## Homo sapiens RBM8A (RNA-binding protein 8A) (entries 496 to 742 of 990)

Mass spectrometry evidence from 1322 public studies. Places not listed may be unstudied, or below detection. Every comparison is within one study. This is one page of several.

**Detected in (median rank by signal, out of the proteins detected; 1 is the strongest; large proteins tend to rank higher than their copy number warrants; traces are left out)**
H1792 cells | #1100 of 2900 (1 study)
BPH1 cells | #790 of 1600 (1 study)
Caco-2 cells (Homo sapiens with Severe acute respiratory syndrome coronavirus 2) | #1400 of 5100 (4 studies, 1000 to 2800)
ileum | #1200 of 3500 (1 study)
KGN cells | #1300 of 4100 (3 studies, 1300 to 1600)
rectal cancer | #1300 of 4000 (1 study)
ovarian carcinoma | #1300 of 4400 (1 study)
LM3 cells | #1500 of 5300 (1 study)
iPSC-derived neuronal cells | #1800 of 7600 (1 study)
prostate cancer organoids | #1700 of 7100 (1 study)
GP2d cells | #1600 of 6200 (1 study)
differentiated neural progenitor cells | #1600 of 5900 (1 study)
SUIT-2.028 cells | #850 of 1700 (1 study)
KURAMOCHI cells | #1400 of 5100 (1 study)
Hs 766T cells | #1000 of 2400 (2 studies, 750 to 1200)
keratinocytes | #1300 of 4100 (6 studies, 790 to 2700)
HFE cells | #830 of 1700 (1 study)
WM-266-4 cells | #1000 of 2500 (1 study)
A-498 cells | #1500 of 5300 (2 studies, 880 to 2100)
Hs 578T cells | #1500 of 5600 (2 studies, 1300 to 1800)
lung endothelial cells | #1900 of 8500 (1 study)
monocyte-derived macrophages | #1500 of 5000 (8 studies, middle half 1200 to 1600)
blood outgrowth endothelial cells | #1900 of 8300 (1 study)
red blood cells | #640 of 930 (1 study)
endometrium | #1300 of 4000 (1 study)
C-28/I2 cells | #1300 of 3800 (1 study)
skin | #1200 of 3400 (10 studies, middle half 1000 to 1800)
fibroblasts (Homo sapiens with human cytomegalovirus) | #1700 of 6600 (1 study)
blood platelets | #1400 of 4100 (1 study)
DKFZ-BT66 cells | #1600 of 5700 (1 study)
cortical plate | #1100 of 2600 (1 study)
fibroblasts | #1600 of 5700 (6 studies, 380 to 3500)
TIG-3 cells | #1700 of 6700 (1 study)
SK-MEL-28 cells | #1800 of 7000 (2 studies, 1200 to 2400)
epidermal keratinocytes | #1200 of 3400 (2 studies, 1000 to 1500)
renal proximal tubular epithelial cells (Homo sapiens with BK polyomavirus) | #1900 of 7500 (1 study)
RPTEC/TERT1 cells | #1200 of 3300 (2 studies, 940 to 1500)
cervical squamous cell carcinoma cells | #1700 of 6300 (1 study)
aortic endothelial cells | #1700 of 6100 (2 studies)
Mast97 cells | #2000 of 8700 (1 study)
frontal cortex | #1600 of 5500 (2 studies, 1500 to 1700)
iPSC-derived astrocytes | #1800 of 6800 (4 studies, 1300 to 3900)
NB1 cells | #2000 of 8300 (2 studies, 450 to 3500)
meibomian gland carcinoma cells | #1300 of 3800 (1 study)
bronchial epithelial cells (Homo sapiens with Severe acute respiratory syndrome-related coronavirus) | #1600 of 5400 (1 study)
HFFF-TERT fibroblasts | #1800 of 6900 (2 studies, 1500 to 2200)
HFFF-TERT fibroblasts (Homo sapiens with Human betaherpesvirus 5) | #1800 of 7000 (2 studies, 1500 to 2100)
metastatic tumor | #1000 of 2100 (1 study)
renal proximal tubular epithelial cells | #1900 of 7500 (1 study)
HFFF-TERT fibroblasts (Homo sapiens with Vaccinia virus) | #1800 of 6900 (2 studies, 1500 to 2200)
LNCaP-abl cells | #960 of 1900 (1 study)
colon goblet cells | #1800 of 6800 (1 study)
AsPC-1 cells | #1400 of 4000 (3 studies, 1200 to 2700)
hepatic stellate cells | #1800 of 6400 (1 study)
astrocytes (Homo sapiens with Human immunodeficiency virus 1 with Severe acute respiratory syndrome coronavirus 2) | #1700 of 5600 (1 study)
92-1 cells | #1200 of 2900 (1 study)
HPDE cells | #1100 of 2500 (1 study)
kidney | #1400 of 3700 (4 studies, 1200 to 2300)
UMRC-2 cells | #1100 of 2400 (1 study)
patient-derived tumoroids | #1800 of 6600 (1 study)
bronchial epithelial cells (Homo sapiens with Severe acute respiratory syndrome coronavirus 2) | #1700 of 5400 (1 study)
SNU-387 cells | #1800 of 6300 (2 studies, 1600 to 2000)
BT-20 cells | #1800 of 6000 (2 studies, 880 to 2700)
tonsil | #1600 of 5000 (1 study)
NUGC cells | #1100 of 2200 (1 study)
colon | #1500 of 4400 (7 studies, 1000 to 2100)
synovial membrane | #1900 of 7000 (1 study)
neutrophils | #1300 of 3100 (4 studies, 650 to 1800)
dermal fibroblasts | #1700 of 5300 (10 studies, middle half 1300 to 1900)
breast | #1500 of 4200 (4 studies, 640 to 1800)
DAOY cells | #1800 of 5900 (2 studies, 1300 to 2200)
adipose tissue mast cells | #1300 of 3000 (1 study)
cardiac fibroblasts | #1300 of 3200 (2 studies, 1100 to 1500)
thyroid gland | #1500 of 4100 (2 studies, 1200 to 1800)
luminal progenitor cells | #1800 of 5800 (1 study)
urinary bladder | #1600 of 4600 (1 study)
breast cell lines | #1100 of 2300 (1 study)
3D bone model | #1400 of 3300 (1 study)
thrombus | #1100 of 2300 (1 study)
activated CD4+ T cells | #1400 of 3400 (1 study)
reticulocytes | #800 of 1200 (1 study)
pancreatic stellate cells | #1500 of 4200 (1 study)
GSC456 glioblastoma stem cells | #2000 of 7000 (1 study)
CFPAC-1 cells | #1100 of 2200 (2 studies, 860 to 1400)
MAST109 cells | #2200 of 8700 (1 study)
RPE1 cells | #1500 of 3800 (4 studies, 1200 to 1900)
HPAC cells | #1200 of 2400 (3 studies, 880 to 2500)
Huh7 cells (Homo sapiens with SARS coronavirus) | #1900 of 6500 (1 study)
QH cells | #1400 of 3500 (1 study)
blood neutrophils | #1400 of 3500 (10 studies, middle half 980 to 1800)
SW480 and SW620 cells | #1500 of 3700 (1 study)
KCNR cells | #2200 of 8700 (1 study)
pancreatic duct-like organoids | #1700 of 5200 (2 studies, 1500 to 1900)
SW1990 cells | #2000 of 7000 (1 study)
BJ-5ta cells | #1900 of 6400 (1 study)
coronary artery endothelial cells | #1500 of 3900 (4 studies, 1000 to 2100)
U1 cells (Homo sapiens with Human immunodeficiency virus 1) | #1900 of 6400 (1 study)
bone marrow leukemic blasts | #1100 of 2200 (1 study)
colorectal tumor | #1500 of 4000 (5 studies, 1000 to 2200)
Huh7 cells (Homo sapiens with MERS coronavirus) | #2000 of 6900 (1 study)
melanoma | #2100 of 7300 (3 studies, 1100 to 3100)
MOLT-4 cells | #1800 of 5600 (2 studies, 1600 to 2000)
kidney tubulointerstitium | #2000 of 6800 (1 study)
SNU-423 cells | #2000 of 6600 (1 study)
pancreatic tumor epithelium | #1400 of 3200 (1 study)
pancreatic stroma | #1100 of 2000 (1 study)
bone marrow mesenchymal progenitor cells | #1500 of 3500 (1 study)
jejunal mucosa | #2000 of 6400 (1 study)
meningioma | #1200 of 2100 (1 study)
pancreatic islets | #1700 of 4700 (3 studies, 1600 to 1800)
thoracic aorta | #2100 of 6800 (1 study)
paraganglioma | #1500 of 3500 (1 study)
glioblastoma cells | #1800 of 5000 (6 studies, 830 to 2500)
exocrine pancreas parenchyma | #1300 of 2500 (1 study)
fibroblastic foci | #1300 of 2700 (1 study)
H4 cells | #1800 of 5100 (1 study)
bronchial epithelial cells | #1700 of 4600 (2 studies)
breast tumor | #1500 of 3700 (8 studies, middle half 1300 to 1800)
HFF-1 cells (Homo sapiens with Human betaherpesvirus 5) | #1800 of 5100 (1 study)
H226 cells | #1400 of 3100 (1 study)
astrocytes (Homo sapiens with Severe acute respiratory syndrome coronavirus 2) | #1900 of 5600 (1 study)
synovial fibroblasts | #1600 of 4100 (2 studies, 470 to 2800)
carotid atherosclerotic plaque | #1700 of 4400 (1 study)
THP-1 macrophages (Homo sapiens with Vaccinia virus) | #2200 of 7200 (1 study)
MCF7 and T47D cells | #2200 of 7400 (1 study)
mature scar | #980 of 1400 (1 study)
cytotrophoblast progenitor cells | #1400 of 2900 (1 study)
low-grade serous ovarian carcinoma cell lines | #1900 of 5500 (1 study)
mesenchymal stem cells | #1800 of 4800 (4 studies, 970 to 4100)
iPSC-derived retinal pigment epithelium | #2300 of 7600 (1 study)
high-grade glioma | #1500 of 3500 (2 studies, 1100 to 1900)
macrophages | #1600 of 3900 (1 study)
subcutaneous adipose tissue | #1800 of 4800 (2 studies, 1700 to 1900)
hTERT RPE-1 cells | #2200 of 7100 (3 studies, 640 to 2400)
dental pulp stem cells | #1700 of 4400 (1 study)
intracellular in epithelial cells (Pseudomonas aeruginosa with Homo sapiens) | #1700 of 4200 (1 study)
cerebellum | #1600 of 3800 (3 studies, 1500 to 2700)
intestine | #1200 of 2200 (1 study)
hepatocyte spheroids | #1500 of 3200 (3 studies, 1400 to 1900)
intestinal epithelial cell monolayers | #2000 of 5500 (1 study)
induced hepatocytes | #2000 of 5900 (1 study)
embryoid bodies | #2300 of 7200 (1 study)
iPSC-derived cardioids | #1800 of 4600 (1 study)
myocardium | #2100 of 6000 (1 study)
adrenal gland | #2200 of 6900 (2 studies, 1900 to 2600)
MRC-5 cells | #1900 of 4700 (2 studies, 830 to 2900)
pancreas | #2000 of 5400 (4 studies, 990 to 2700)
PL45 cells | #1300 of 2500 (1 study)
HaCaT cells (Homo sapiens with Human alphaherpesvirus 1) | #2100 of 5800 (1 study)
skin mast cells | #1500 of 2900 (1 study)
skull bone marrow | #1800 of 4300 (1 study)
skeletal muscle myotubes | #1600 of 3600 (1 study)
A549 cells (Homo sapiens with Human adenovirus C serotype 5) | #2000 of 5600 (1 study)
LNCaP AI cells | #2200 of 6700 (1 study)
cultured breast cell line | #2300 of 6900 (1 study)
meninges | #1500 of 3100 (1 study)
colon mucosa | #1700 of 3700 (4 studies, 1100 to 1900)
pericytes (Homo sapiens with Severe acute respiratory syndrome coronavirus 2) | #2200 of 6500 (1 study)
OCI cells | #1500 of 2900 (1 study)
UPMD2 cells | #1600 of 3200 (1 study)
ovarian clear cell carcinoma cells | #2200 of 6100 (1 study)
blood | #1600 of 3400 (1 study)
primary hepatocytes | #2100 of 5400 (2 studies, 1800 to 2300)
bone marrow mesenchymal stromal cells | #2000 of 4800 (2 studies, 1400 to 2600)
bone marrow plasma cells | #2000 of 4900 (2 studies, 1300 to 2700)
liver | #2000 of 4800 (18 studies, middle half 1500 to 2200)
SU-DIPGXIII cells | #1500 of 2600 (1 study)
low-grade serous ovarian cancer cells | #1700 of 3400 (1 study)
pancreatic neuroendocrine neoplasm | #2400 of 7000 (1 study)
brain microvascular endothelial cells | #2000 of 4900 (5 studies, 1100 to 2400)
ascending colon | #1400 of 2300 (1 study)
pericytes (Homo sapiens with Human immunodeficiency virus 1 with Severe acute respiratory syndrome coronavirus 2) | #2300 of 6500 (1 study)
Panc 10.05 cells | #2200 of 5500 (1 study)
oral squamous cell carcinoma | #2000 of 4600 (1 study)
intrahepatic cholangiocarcinoma cell lines | #1500 of 2700 (1 study)
sonicate fluid | #1500 of 2700 (1 study)
epithelial cells | #1600 of 2900 (1 study)
kidney tubular epithelial cells | #2800 of 9200 (1 study)
monocytes (Homo sapiens with Zika virus) | #1600 of 2800 (1 study)
skin-derived mast cells | #1900 of 4100 (1 study)
SCaBER cells | #2200 of 5400 (1 study)
iPSC-derived macrophages | #2000 of 4500 (4 studies, 1500 to 5000)
aortic smooth muscle cells | #2200 of 5300 (1 study)
hepatocytes | #1900 of 4100 (7 studies, 1400 to 2400)
left atrial appendage | #1400 of 2200 (1 study)
air-liquid interface bronchial epithelial cultures (Homo sapiens with Rhinovirus C) | #1300 of 1900 (1 study)
myoblasts | #1800 of 3400 (1 study)
olfactory neuroepithelial cells | #1700 of 2900 (1 study)
brain | #2200 of 5100 (3 studies, 1400 to 2600)
brown adipocytes | #1700 of 3100 (1 study)
HFFF2 cells (Homo sapiens with Human betaherpesvirus 5) | #2600 of 6800 (1 study)
midbrain organoids | #2000 of 4400 (2 studies, 1300 to 2800)
articular chondrocytes | #2600 of 7200 (1 study)
OE19 cells | #1800 of 3200 (1 study)
A549-hACE2 cells (Homo sapiens with Severe acute respiratory syndrome coronavirus 2) | #2600 of 6700 (1 study)
organotypic epidermis | #2600 of 6700 (1 study)
VL-17A cells | #2500 of 6100 (1 study)
lymphoblastoid cells | #1900 of 3600 (2 studies, 1500 to 2300)
astrocytes | #2000 of 4000 (3 studies, 1500 to 2200)
interventricular septum | #2400 of 5400 (1 study)
skeletal muscle | #2100 of 4200 (5 studies, 1700 to 2700)
A549-hACE2 cells | #2600 of 6700 (1 study)
white matter | #2700 of 6900 (1 study)
myoblasts (Homo sapiens with Zika virus) | #1900 of 3300 (1 study)
soleus muscle | #2200 of 4700 (2 studies, 1300 to 3100)
MEL202 R625G-DEG cells | #2900 of 7900 (1 study)
placenta barrier model | #2700 of 7000 (1 study)
left ventricle | #2600 of 6200 (3 studies, 2300 to 2800)
kidney cortex | #2200 of 4600 (2 studies, 2000 to 2500)
fibroblasts (Homo sapiens with Human betaherpesvirus 5) | #2800 of 6900 (1 study)
bone marrow mesenchymal stem cells | #2500 of 5500 (2 studies, 2300 to 2700)
mitral valve | #1800 of 3000 (1 study)
olfactory bulb | #1900 of 3300 (1 study)
infrarenal aorta | #1600 of 2300 (1 study)
aortic valve | #2100 of 3800 (1 study)
foreskin fibroblasts | #2400 of 5100 (2 studies, 1800 to 3100)
NCI-H1568 cells | #2900 of 7200 (1 study)
cerebral cortex | #2600 of 5500 (4 studies, 2200 to 3100)
visceral adipose tissue | #1700 of 2500 (1 study)
liver spheroids | #2700 of 5900 (1 study)
femoral artery | #2100 of 3600 (1 study)
esophageal epithelium | #1700 of 2500 (1 study)
glioblastoma tumor | #1900 of 3100 (1 study)
pericytes | #2800 of 6500 (1 study)
cancer-associated fibroblasts | #2900 of 6700 (2 studies, 1300 to 4400)
MRC-5 cells (Homo sapiens with Simian adenovirus Y25 with Severe acute respiratory syndrome coronavirus 2) | #2700 of 5900 (1 study)
heart | #2300 of 4200 (3 studies, 1100 to 2300)
dorsolateral prefrontal cortex | #1900 of 2800 (1 study)
cancer cell lines | #3000 of 6900 (2 studies, 2900 to 3100)
LM2 cells | #3100 of 7400 (1 study)
endothelial cells | #2400 of 4300 (1 study)
SCC61 cells | #2100 of 3300 (1 study)
HFFF2 cells | #3000 of 6700 (1 study)
tear fluid | #2100 of 3200 (2 studies, 1800 to 2300)
internal thoracic artery endothelial cells | #2000 of 3000 (1 study)
OCI-Ly1 cells | #3300 of 7900 (1 study)
brainstem | #2400 of 4000 (1 study)
cardiac microtissue | #2200 of 3300 (1 study)
right atrial appendage | #2400 of 3900 (1 study)
HLE-B3 cells | #2600 of 4600 (1 study)
intestinal organoid monolayers (Homo sapiens with microbial community) | #3100 of 6300 (1 study)
nasal mucosa | #2500 of 4000 (1 study)
JJN-3 cells | #3700 of 8400 (1 study)
fibroblasts (Homo sapiens with Murine respirovirus) | #3400 of 7300 (1 study)
osteoblasts | #3400 of 7100 (1 study)
retinal pigment epithelium | #3400 of 7100 (1 study)
germinal vesicle oocytes | #3200 of 6000 (1 study)